== I79_022184 (Large ribosomal subunit protein uL1m), Cricetulus griseus ==

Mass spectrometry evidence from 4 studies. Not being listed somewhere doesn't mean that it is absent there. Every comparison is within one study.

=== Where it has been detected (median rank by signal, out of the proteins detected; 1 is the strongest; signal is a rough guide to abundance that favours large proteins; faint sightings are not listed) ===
- CHO-K1GS cells [no. 1100 of 4700 (1 study)]
- CHO-K1 cells [no. 1300 of 4400 (3 studies, 1200 to 2100)]

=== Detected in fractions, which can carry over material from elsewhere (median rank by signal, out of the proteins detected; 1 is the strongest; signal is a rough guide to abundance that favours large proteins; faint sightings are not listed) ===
- CHO cells, subcellular fractions pooled [no. 1100 of 4600 (1 study)]